Title: Cricetulus griseus I79_004826 (Aminopeptidase B)

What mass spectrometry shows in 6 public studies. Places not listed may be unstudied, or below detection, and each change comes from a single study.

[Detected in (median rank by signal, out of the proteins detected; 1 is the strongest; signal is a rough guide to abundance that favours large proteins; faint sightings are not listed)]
CHO-K1 cells — #580 of 3700 (4 studies, 310 to 1300)
CHO cells — #430 of 1100 (1 study)
V79 cells — #1200 of 2200 (1 study)
CHO-K1GS cells — #2300 of 4700 (1 study)